## Escherichia coli araB – Ribulokinase

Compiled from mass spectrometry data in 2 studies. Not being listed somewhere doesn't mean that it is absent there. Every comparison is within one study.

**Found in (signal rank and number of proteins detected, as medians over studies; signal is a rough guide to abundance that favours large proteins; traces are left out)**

- biofilm (Proteus mirabilis with Escherichia coli with Enterococcus faecalis) | #1100 of 5700 (1 study)
- biofilm (Proteus mirabilis with Escherichia coli) | #1300 of 5300 (1 study)

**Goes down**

- Escherichia coli ATCC 25922 cells grown in LB to early stationary phase | corramycin (0.125x MIC) vs DMSO | quantified only in DMSO control (n=4)